## Cux2, Homeobox protein cut-like 2, Mus musculus [P70298]

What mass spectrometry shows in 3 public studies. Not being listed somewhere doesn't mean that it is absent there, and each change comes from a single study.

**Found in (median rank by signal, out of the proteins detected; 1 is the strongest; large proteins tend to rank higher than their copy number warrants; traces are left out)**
• hippocampus [#3800 of 8400 (1 study)]
• cortical GFP-negative cells [#3300 of 4700 (1 study)]

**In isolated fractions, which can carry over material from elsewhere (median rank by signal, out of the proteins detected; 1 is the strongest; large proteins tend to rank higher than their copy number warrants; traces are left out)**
• striatum, synaptic membranes [#470 of 3000 (1 study)]
• prefrontal cortex, synaptic membranes [#530 of 3100 (1 study)]
• hippocampus, synaptic membranes [#670 of 2900 (1 study)]
• cerebellum, synaptic membranes [#750 of 3000 (1 study)]